Ighv1-18 Immunoglobulin heavy variable V1-18, Mus musculus [A0A0A6YXN4]

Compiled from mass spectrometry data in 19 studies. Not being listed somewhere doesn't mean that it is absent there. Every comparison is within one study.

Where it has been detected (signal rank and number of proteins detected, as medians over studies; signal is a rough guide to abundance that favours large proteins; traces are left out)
  afferent mesenteric lymph  #89 of 330 (1 study)
  efferent mesenteric lymph  #120 of 350 (1 study)
  blood plasma  #210 of 440 (5 studies, 100 to 390)
  splenic red pulp macrophages  #1300 of 6400 (1 study)
  synovial fluid  #760 of 2000 (1 study)
  cerebrospinal fluid  #1100 of 1800 (1 study)
  stomach  #2300 of 7700 (1 study)
  thoracic aorta  #3300 of 7900 (1 study)
  colon  #3300 of 7500 (1 study)
  back skin  #2400 of 3600 (1 study)
  lung  #3800 of 8800 (2 studies, 2200 to 5300)
  intestine  #4600 of 8000 (1 study)
  B cells  #4000 of 6000 (1 study)
  brain  #5100 of 8300 (1 study)

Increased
  hepatocyte Tsc1 knockout with RagA GTP vs wild type — livers of adult female mice after 24 h fasting — 1.7x (n=4)
  bleomycin-induced fibrosis at day 28 vs healthy day 0 — lung tissue of mice — 3.6x (n=4)

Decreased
  activated vs naive — primary B cells from mouse lymph nodes — 1.9x (n=3)
  anti-IgM + anti-CD40 (40 h) vs naive — B cells purified from lymph nodes of adult C57BL/6 mice — 1.8x (n=3)
  anti-IgM + anti-CD40 + IL-4 (40 h) vs naive — B cells purified from lymph nodes of adult C57BL/6 mice — 2.2x (n=3)
  anti-IgM + IL-4 (40 h) vs naive — B cells purified from lymph nodes of adult C57BL/6 mice — 2.4x (n=3)

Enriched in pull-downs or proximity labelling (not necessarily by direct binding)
  anti-TPR IP vs control rabbit serum IP — immunoprecipitates from wild-type E16.5 foetal testes of mice — 2.7x (n=3)

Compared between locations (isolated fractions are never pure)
  pDC vs cDC2 — Mus musculus — 1.9x higher (n=4)